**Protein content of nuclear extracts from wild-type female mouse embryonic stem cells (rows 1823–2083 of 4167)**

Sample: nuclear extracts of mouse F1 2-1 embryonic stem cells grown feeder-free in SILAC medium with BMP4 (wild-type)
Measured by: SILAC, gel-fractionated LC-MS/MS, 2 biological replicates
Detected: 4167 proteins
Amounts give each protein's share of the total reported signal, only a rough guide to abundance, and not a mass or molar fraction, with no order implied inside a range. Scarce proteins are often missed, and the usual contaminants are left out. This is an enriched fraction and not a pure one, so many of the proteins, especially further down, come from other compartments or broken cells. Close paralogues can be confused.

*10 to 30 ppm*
symbol,protein id,description,known location
Abhd11,Q8K4F5,sn-1-specific diacylglycerol lipase ABHD11,mitochondrion
Actr1a,P61164,Alpha-centractin,cytoplasm and cytoskeleton
Adi1,Q99JT9,Acireductone dioxygenase,cytoplasm and nucleus
Agrn,A2ASQ1,Agrin,synapse and cell membrane
Ak4,Q9WUR9,"Adenylate kinase 4, mitochondrial",mitochondrion
Alg13,Q9D8C3,UDP-N-acetylglucosamine transferase subunit ALG13,endoplasmic reticulum
Anxa2,P07356,Annexin A2,secreted and extracellular space
Anxa5,P48036,Annexin A5,
Ap1g1,P22892,AP-1 complex subunit gamma-1,Golgi and cytoplasmic vesicle
Apeh,Q8R146,Acylamino-acid-releasing enzyme,cytoplasm
Apip,Q9WVQ5,Methylthioribulose-1-phosphate dehydratase,cytoplasm
Apobec2,Q9WV35,C->U-editing enzyme APOBEC-2,
Apobec3,Q99J72,DNA dC->dU-editing enzyme APOBEC-3,cytoplasm
Arhgap1,Q5FWK3,Rho GTPase-activating protein 1,cytoplasm
Arhgap5,P97393,Rho GTPase-activating protein 5,cytoplasm and cell membrane
Arl3,Q9WUL7,ADP-ribosylation factor-like protein 3,Golgi and cytoplasm
Armc8,Q9DBR3,Armadillo repeat-containing protein 8,nucleus and cytoplasm
Arpc1a,Q9R0Q6,Actin-related protein 2/3 complex subunit 1A,cytoplasm and cytoskeleton
Atad5,Q4QY64,ATPase family AAA domain-containing protein 5,nucleus
Atl2,Q6PA06,Atlastin-2,endoplasmic reticulum
Atp1b1,P14094,Sodium/potassium-transporting ATPase subunit beta-1,cell membrane and apical cell membrane
Atp6v1f,Q9D1K2,V-type proton ATPase subunit F,cytoplasmic vesicle and secretory vesicle
Bacc1,Q9DCT6,BPTF-associated chromatin complex component 1,nucleus
Bccip,Q9CWI3,BRCA2 and CDKN1A-interacting protein,nucleus and cytoplasm
Bckdhb,Q6P3A8,"2-oxoisovalerate dehydrogenase subunit beta, mitochondrial",mitochondrion
Blm,O88700,RecQ-like DNA helicase BLM,nucleus
Brms1,Q99N20,Breast cancer metastasis-suppressor 1 homolog,nucleus and cytoplasm
Brox,Q8K2Q7,BRO1 domain-containing protein BROX,nucleus
Cdc6,O89033,Cell division control protein 6 homolog,nucleus and cytoplasm
Cdk12,Q14AX6,Cyclin-dependent kinase 12,nucleus
Cdk13,Q69ZA1,Cyclin-dependent kinase 13,nucleus
Cdk9,Q99J95,Cyclin-dependent kinase 9,nucleus and cytoplasm
Cenpe,E9QKK1,Kinesin-like protein,
Cetn2,Q9R1K9,Centrin-2,cytoplasm and cytoskeleton
Chd7,A2AJK6,Chromodomain-helicase-DNA-binding protein 7,nucleus
Chmp2a,Q9DB34,Charged multivesicular body protein 2a,late endosome membrane and cytoplasm
Clasp1,Q80TV8,CLIP-associating protein 1,cytoplasm and cytoskeleton
Clk3,O35492,Dual specificity protein kinase CLK3,nucleus and cytoplasm
Coa7,Q921H9,Cytochrome c oxidase assembly factor 7,mitochondrion
Coro1b,Q9WUM3,Coronin-1B,cytoplasm and cytoskeleton
Cpne3,Q8BT60,Copine-3,nucleus and cytoplasm
Ctdp1,Q7TSG2,RNA polymerase II subunit A C-terminal domain phosphatase,nucleus and cytoplasm
Cux1,P53564,Homeobox protein cut-like 1,nucleus
Cyb5b,Q9CQX2,Cytochrome b5 type B,mitochondrion
Cyb5r3,Q9DCN2,NADH-cytochrome b5 reductase 3,endoplasmic reticulum and mitochondrion
Czib,Q8BHG2,CXXC motif containing zinc binding protein,
Dbnl,Q62418,Drebrin-like protein,cytoplasm and cytoskeleton
Dcakd,Q8BHC4,Dephospho-CoA kinase domain-containing protein,
Ddx27,Q921N6,Probable ATP-dependent RNA helicase DDX27,nucleus and nucleolus
Ddx50,Q99MJ9,ATP-dependent RNA helicase DDX50,nucleus and nucleolus
Ddx56,Q9D0R4,Probable ATP-dependent RNA helicase DDX56,nucleus and nucleolus
Dhx8,A2A4P0,ATP-dependent RNA helicase DHX8,nucleus
Diablo,Q9JIQ3,Diablo IAP-binding mitochondrial protein,mitochondrion and cytoplasm
Dlst,Q9D2G2,"Dihydrolipoyllysine-residue succinyltransferase component of 2-oxoglutarate dehydrogenase complex, mitochondrial",mitochondrion and nucleus
Dmap1,Q9JI44,DNA methyltransferase 1-associated protein 1,nucleus and cytoplasm
Dnajb6,O54946,DnaJ homolog subfamily B member 6,cytoplasm and perinuclear region
Dnajc9,Q91WN1,DnaJ homolog subfamily C member 9,nucleus and cytoplasm
Dock11,A2AF47,Dedicator of cytokinesis protein 11,
Dph5,Q9CWQ0,Diphthine methyl ester synthase,
Dpysl2,O08553,Dihydropyrimidinase-related protein 2,cytoplasm and cytosol
Dus3l,Q91XI1,tRNA-dihydrouridine(47) synthase [NAD(P)(+)]-like,
Efhd2,Q9D8Y0,EF-hand domain-containing protein D2,membrane raft
Elac2,Q80Y81,Zinc phosphodiesterase ELAC protein 2,mitochondrion and nucleus
Eny2,Q9JIX0,Transcription and mRNA export factor ENY2,nucleus and nucleoplasm
Eps8,Q08509,Epidermal growth factor receptor kinase substrate 8,cytoplasm and cell cortex
Eras,Q7TN89,GTPase ERas,cell membrane
Exosc7,Q9D0M0,Exosome complex exonuclease RRP42,nucleus and nucleolus
Exosc8,Q9D753,Exosome complex component RRP43,cytoplasm and nucleus
Fam136a,Q9CR98,Protein FAM136A,
Gaa,P70699,Lysosomal alpha-glucosidase,lysosome
Gabarapl2,P60521,Gamma-aminobutyric acid receptor-associated protein-like 2,cytoplasmic vesicle and autophagosome
Gak,Q99KY4,Cyclin-G-associated kinase,cytoplasm and perinuclear region
Gatad2a,Q8CHY6,Transcriptional repressor p66 alpha,nucleus and chromosome
Gatd1,Q8BFQ8,Glutamine amidotransferase-like class 1 domain-containing protein 1,secreted and early endosome
Gclm,O09172,Glutamate--cysteine ligase regulatory subunit,
Gemin4,Q6P6L6,Gem (Nuclear organelle) associated protein 4,
Gga2,Q6P5E6,ADP-ribosylation factor-binding protein GGA2,Golgi and endosome membrane
Gid8,Q9D7M1,Glucose-induced degradation protein 8 homolog,cytoplasm and nucleus
Gins2,Q9D600,DNA replication complex GINS protein PSF2,nucleus and chromosome
Glmn,Q8BZM1,Glomulin,
Gnl3l,Q6PGG6,Guanine nucleotide-binding protein-like 3-like protein,nucleus and nucleolus
Golga3,P55937,Golgin subfamily A member 3,cytoplasm and Golgi
Gpd1l,Q3ULJ0,Glycerol-3-phosphate dehydrogenase 1-like protein,cytoplasm
Gpn3,Q9D3W4,GPN-loop GTPase 3,
Gpx1,P11352,Glutathione peroxidase 1,cytoplasm and mitochondrion
Gpx7,Q99LJ6,Glutathione peroxidase 7,secreted
Gtf2e1,Q9D0D5,General transcription factor IIE subunit 1,nucleus
Gtf2h4,O70422,General transcription factor IIH subunit 4,nucleus
Gtpbp4,Q99ME9,GTP-binding protein 4,nucleus and nucleolus
Haus1,Q8BHX1,HAUS augmin-like complex subunit 1,cytoplasm and cytoskeleton
Helb,Q6NVF4,DNA helicase B,nucleus and cytoplasm
Hmces,Q8R1M0,Abasic site processing protein HMCES,chromosome
Hmgcl,P38060,"Hydroxymethylglutaryl-CoA lyase, mitochondrial",mitochondrion and peroxisome
Hmmr,Q00547,Hyaluronan mediated motility receptor,cell surface and cytoplasm
Hnrnpul1,Q8VDM6,Heterogeneous nuclear ribonucleoprotein U-like protein 1,nucleus
Hspa2,P17156,Heat shock-related 70 kDa protein 2,cytoplasm and cytoskeleton
Hspbp1,Q99P31,Hsp70-binding protein 1,
Htatsf1,Q8BGC0,17S U2 SnRNP complex component HTATSF1,nucleus and chromosome
Hypk,Q9CR41,Huntingtin-interacting protein K,nucleus and cytoplasm
Ifitm2,Q99J93,Interferon-induced transmembrane protein 2,cell membrane and lysosome
Ifrd2,Q9D8U0,Interferon-related developmental regulator 2,
Iws1,Q8C1D8,Protein IWS1 homolog,nucleus
Kctd5,Q8VC57,BTB/POZ domain-containing protein KCTD5,cytoplasm and cytosol
Kif22,Q3V300,Kinesin-like protein KIF22,nucleus and cytoplasm
Kmt2c,Q8BRH4,Histone-lysine N-methyltransferase 2C,nucleus
Kmt2d,Q6PDK2,Histone-lysine N-methyltransferase 2D,nucleus
Knop1,Q9Z2Q2,Lysine-rich nucleolar protein 1,nucleus and nucleolus
Lage3,Q9CR70,EKC/KEOPS complex subunit Lage3,cytoplasm and nucleus
Lamtor3,O88653,Ragulator complex protein LAMTOR3,late endosome membrane
Lgals1,P16045,Galectin-1,secreted and extracellular space
Llph,Q9D945,Protein LLP homolog,nucleus and nucleolus
Lman2,Q9DBH5,Vesicular integral-membrane protein VIP36,Golgi
Lmnb1,P14733,Lamin-B1,nucleus
Lrpap1,P55302,Alpha-2-macroglobulin receptor-associated protein,rough endoplasmic reticulum lumen and endoplasmic reticulum
Ly75,Q60767,Lymphocyte antigen 75,membrane
Mcm3ap,Q9WUU9,Germinal-center associated nuclear protein,cytoplasm and nucleus
Mcmbp,Q8R3C0,Mini-chromosome maintenance complex-binding protein,nucleus
Metap2,O08663,Methionine aminopeptidase 2,cytoplasm
Mettl1,Q9Z120,tRNA (guanine-N(7)-)-methyltransferase,nucleus
Mettl26,Q9DCS2,Methyltransferase-like 26,
Mgmt,P26187,Methylated-DNA--protein-cysteine methyltransferase,nucleus
Mon2,Q80TL7,Protein MON2 homolog,early endosome membrane
Mre11,Q61216,Double-strand break repair protein MRE11,nucleus and chromosome
Mtcl1,Q3UHU5,Microtubule cross-linking factor 1,lateral cell membrane and apical cell membrane
Mycbp,Q9EQS3,c-Myc-binding protein,cytoplasm and nucleus
Mydgf,Q9CPT4,Myeloid-derived growth factor,secreted and endoplasmic reticulum
Myo1c,Q9WTI7,Unconventional myosin-Ic,cytoplasm and nucleus
Naga,Q9QWR8,Alpha-N-acetylgalactosaminidase,lysosome
Necap1,Q9CR95,Adaptin ear-binding coat-associated protein 1,cytoplasmic vesicle and clathrin-coated vesicle membrane
Nelfb,Q8C4Y3,Negative elongation factor B,nucleus
Nelfcd,Q922L6,Negative elongation factor D,nucleus
Nfu1,Q9QZ23,"NFU1 iron-sulfur cluster scaffold homolog, mitochondrial",mitochondrion and cytoplasm
Nipsnap3b,Q9CQE1,Protein NipSnap homolog 3B,cytoplasm and cytosol
Nit1,Q8VDK1,Deaminated glutathione amidase,mitochondrion and cytoplasm
Nmt2,O70311,Glycylpeptide N-tetradecanoyltransferase 2,cytoplasm and membrane
Nol8,Q3UHX0,Nucleolar protein 8,nucleus and nucleolus
Nop9,Q8BMC4,Nucleolar protein 9,
Npc2,Q9Z0J0,NPC intracellular cholesterol transporter 2,secreted and endoplasmic reticulum
Nsmce1,Q9D720,Non-structural maintenance of chromosomes element 1 homolog,nucleus and chromosome
Nubp2,Q9R061,Cytosolic Fe-S cluster assembly factor NUBP2,nucleus and cytoplasm
Nudcd1,Q6PIP5,NudC domain-containing protein 1,cytoplasm and nucleus
Nup58,Q8R332,Nucleoporin p58/p45,nucleus and nuclear pore complex
Oat,P29758,"Ornithine aminotransferase, mitochondrial",mitochondrion
Opa1,P58281,"Dynamin-like GTPase OPA1, mitochondrial",mitochondrion
Oxct1,Q9D0K2,"Succinyl-CoA:3-ketoacid coenzyme A transferase 1, mitochondrial",mitochondrion
Pafah1b1,P63005,Platelet-activating factor acetylhydrolase IB subunit beta,cytoplasm and cytoskeleton
Pafah1b2,Q61206,Platelet-activating factor acetylhydrolase IB subunit alpha2,cytoplasm
Palm3,A2TJV2,Paralemmin-3,cytoplasm and cell membrane
Parvb,Q9ES46,Beta-parvin,cell junction and focal adhesion
Paxbp1,P58501,PAX3- and PAX7-binding protein 1,nucleus
Paxip1,Q6NZQ4,PAX-interacting protein 1,nucleus and chromosome
Pcgf6,Q99NA9,Polycomb group RING finger protein 6,nucleus
Pcnp,Q6P8I4,PEST proteolytic signal-containing nuclear protein,nucleus
Pdcd6ip,Q9WU78,Programmed cell death 6-interacting protein,cytoplasm and cytosol
Pdxk,Q8K183,Pyridoxal kinase,cytoplasm and cytosol
Pgam2,O70250,Phosphoglycerate mutase 2,
Phb1,P67778,Prohibitin 1,mitochondrion and nucleus
Phb2,O35129,Prohibitin-2,mitochondrion and cytoplasm
Phpt1,Q9DAK9,14 kDa phosphohistidine phosphatase,cytoplasm
Pih1d1,Q9CQJ2,PIH1 domain-containing protein 1,nucleus
Plbd2,Q3TCN2,Putative phospholipase B-like 2,lysosome
Plcg1,Q62077,"1-phosphatidylinositol 4,5-bisphosphate phosphodiesterase gamma-1",cell projection and lamellipodium
Plcg2,Q8CIH5,"1-phosphatidylinositol 4,5-bisphosphate phosphodiesterase gamma-2",membrane raft
Pmpcb,Q9CXT8,Mitochondrial-processing peptidase subunit beta,mitochondrion
Poglut1,Q8BYB9,Protein O-glucosyltransferase 1,endoplasmic reticulum
Polr2l,P62876,"DNA-directed RNA polymerases I, II, and III subunit RPABC5",nucleus and nucleolus
Pop7,Q9DCH2,Ribonuclease P protein subunit p20,nucleus and nucleolus
Pou2f1,P25425,"POU domain, class 2, transcription factor 1",nucleus
Ppan,Q91YU8,Suppressor of SWI4 1 homolog,nucleus and nucleolus
Ppat,Q8CIH9,Amidophosphoribosyltransferase,
Ppcs,Q8VDG5,Phosphopantothenate--cysteine ligase,
Ppil1,Q9D0W5,Peptidyl-prolyl cis-trans isomerase-like 1,nucleus
Ppil3,Q9D6L8,Peptidyl-prolyl cis-trans isomerase-like 3,
Ppil4,Q9CXG3,Peptidyl-prolyl cis-trans isomerase-like 4,nucleus
Ppp1r10,Q80W00,Serine/threonine-protein phosphatase 1 regulatory subunit 10,nucleus and chromosome
Ppp4r1,Q8K2V1,Serine/threonine-protein phosphatase 4 regulatory subunit 1,
Prrc2b,Q7TPM1,Protein PRRC2B,
Psmf1,Q8BHL8,Proteasome inhibitor PI31 subunit,cytoplasm and endoplasmic reticulum
Psmg3,Q9CZH3,Proteasome assembly chaperone 3,
Ptcd3,Q14C51,Small ribosomal subunit protein mS39,mitochondrion
Ptgr2,Q8VDQ1,Prostaglandin reductase 2,cytoplasm
Ptpn2,Q06180,Tyrosine-protein phosphatase non-receptor type 2,endoplasmic reticulum and nucleus
Pym1,Q8CHP5,Partner of Y14 and mago,cytoplasm and nucleus
Qki,Q9QYS9,KH domain-containing RNA-binding protein QKI,cytoplasm and nucleus
Rabggta,Q9JHK4,Geranylgeranyl transferase type-2 subunit alpha,
Rae1,Q8C570,mRNA export factor,cytoplasm and nucleus
Raly,Q64012,RNA-binding protein Raly,nucleus
Ranbp3,Q9CT10,Ran-binding protein 3,cytoplasm and nucleus
Rbbp6,P97868,E3 ubiquitin-protein ligase RBBP6,nucleus and nucleolus
Rbm42,Q91V81,RNA-binding protein 42,nucleus and cytoplasm
Rbm7,Q9CQT2,RNA-binding protein 7,nucleus and nucleoplasm
Rbp1,Q00915,Retinol-binding protein 1,cytoplasm and lipid droplet
Rcn1,Q05186,Reticulocalbin-1,endoplasmic reticulum
Rfk,Q8CFV9,Riboflavin kinase,cytoplasm
Rida,P52760,2-iminobutanoate/2-iminopropanoate deaminase,cytoplasm and nucleus
Rmi2,Q3UPE3,RecQ-mediated genome instability protein 2,nucleus
Rnaseh2b,Q80ZV0,Ribonuclease H2 subunit B,nucleus
Rpia,P47968,Ribose-5-phosphate isomerase,
Rragc/Rragd,Q99K70,Ras-related GTP-binding protein C,cytoplasm and nucleus
Rras2,P62071,Ras-related protein R-Ras2,cell membrane and Golgi
Rtf2,Q99K95,Replication termination factor 2,chromosome
Saal1,Q9D2C2,Protein SAAL1,nucleus
Sap30,O88574,Histone deacetylase complex subunit SAP30,nucleus
Sap30bp,Q02614,SAP30-binding protein,nucleus
Scrib,Q80U72,Protein scribble homolog,cell membrane and cell junction
Sec16a,E9QAT4,Protein transport protein Sec16A,endoplasmic reticulum and Golgi
Sec61a1,P61620,Protein transport protein Sec61 subunit alpha isoform 1,endoplasmic reticulum
Seh1l,Q8R2U0,Nucleoporin SEH1,chromosome and centromere
Sephs1,Q8BH69,"Selenide, water dikinase 1",cell membrane and nucleus
Setdb1,O88974,Histone-lysine N-methyltransferase SETDB1,nucleus and chromosome
Snrnp27,Q8K194,U4/U6.U5 small nuclear ribonucleoprotein 27 kDa protein,nucleus
Snx3,O70492,Sorting nexin-3,early endosome and cytoplasmic vesicle
Spin1,Q61142,Spindlin-1,nucleus and cytoplasm
Srpra,Q9DBG7,Signal recognition particle receptor subunit alpha,endoplasmic reticulum
Srsf9,Q9D0B0,Serine/arginine-rich splicing factor 9,nucleus
Ssu72,Q9CY97,RNA polymerase II subunit A C-terminal domain phosphatase SSU72,nucleus and cytoplasm
Stmn2,P55821,Stathmin-2,cytoplasm and perinuclear region
Surf6,P70279,Surfeit locus protein 6,nucleus and nucleoplasm
Swi5,Q8K3D3,DNA repair protein SWI5 homolog,nucleus
Taf1,Q80UV9,Transcription initiation factor TFIID subunit 1,nucleus
Taf9,Q8VI33,Transcription initiation factor TFIID subunit 9,nucleus
Tbrg4,Q91YM4,FAST kinase domain-containing protein 4,mitochondrion
Tbx3,P70324,T-box transcription factor TBX3,nucleus
Tfg,Q9Z1A1,TFG protein,
Tfip11,Q9ERA6,Tuftelin-interacting protein 11,cytoplasm and nucleus
Tkfc,Q8VC30,Triokinase/FMN cyclase,
Tmed2,Q9R0Q3,Transmembrane emp24 domain-containing protein 2,cytoplasmic vesicle membrane and cytoplasmic vesicle
Tmed9,Q99KF1,Transmembrane emp24 domain-containing protein 9,endoplasmic reticulum and Golgi
Tns3,Q5SSZ5,Tensin-3,cell junction and focal adhesion
Toe1,Q9D2E2,Target of EGR1 protein 1,nucleus and nucleolus
Topbp1,Q6ZQF0,DNA topoisomerase 2-binding protein 1,nucleus and chromosome
Tp53rkb,Q99PW4,EKC/KEOPS complex subunit Tp53rkb,nucleus
Tpm4,Q6IRU2,Tropomyosin alpha-4 chain,cytoplasm and cytoskeleton
Tpmt,O55060,Thiopurine S-methyltransferase,cytoplasm
Trappc2,Q9CQP2,Trafficking protein particle complex subunit 2,cytoplasm and perinuclear region
Trappc6b,Q9D289,Trafficking protein particle complex subunit 6B,Golgi and endoplasmic reticulum
Trappc8,E9PY51,Trafficking protein particle complex 8,
Trim33,Q99PP7,E3 ubiquitin-protein ligase TRIM33,nucleus
Trip13,Q3UA06,Pachytene checkpoint protein 2 homolog,
Trmt6,Q8CE96,tRNA (adenine(58)-N(1))-methyltransferase non-catalytic subunit TRM6,nucleus
Ttf2,Q5NC05,Transcription termination factor 2,cytoplasm and nucleus
Txn2,P97493,"Thioredoxin, mitochondrial",mitochondrion
Txndc12,Q9CQU0,Thioredoxin domain-containing protein 12,endoplasmic reticulum
Uap1l1,Q3TW96,UDP-N-acetylhexosamine pyrophosphorylase-like protein 1,
Ubfd1,Q78JW9,Ubiquitin domain-containing protein UBFD1,
Ublcp1,Q8BGR9,Ubiquitin-like domain-containing CTD phosphatase 1,nucleus
Ubr7,Q8BU04,Putative E3 ubiquitin-protein ligase UBR7,
Ubxn7,Q6P5G6,UBX domain-containing protein 7,nucleus
Upf2,A2AT37,Regulator of nonsense transcripts 2,cytoplasm and perinuclear region
Uxt,Q9WTZ0,Protein UXT,cytoplasm and nucleus
Vdac2,Q60930,Non-selective voltage-gated ion channel VDAC2,mitochondrion and membrane
Vps51,Q3UVL4,Vacuolar protein sorting-associated protein 51 homolog,Golgi and recycling endosome
Vta1,Q9CR26,Vacuolar protein sorting-associated protein VTA1 homolog,cytoplasm and endosome membrane
Washc1,Q8VDD8,WASH complex subunit 1,early endosome membrane and recycling endosome membrane
Wbp11,Q923D5,WW domain-binding protein 11,nucleus and cytoplasm
Wnk1,P83741,Serine/threonine-protein kinase WNK1,cytoplasm and nucleus
Wnk3,Q80XP9,Serine/threonine-protein kinase WNK3,cytoplasm
Zfp57,Q8C6P8,Zinc finger protein 57,nucleus
Zmym2,Q9CU65,Zinc finger MYM-type protein 2,nucleus
Znrd2,P56873,Protein ZNRD2,cytoplasm
Zwilch,Q8R060,Protein zwilch homolog,chromosome and centromere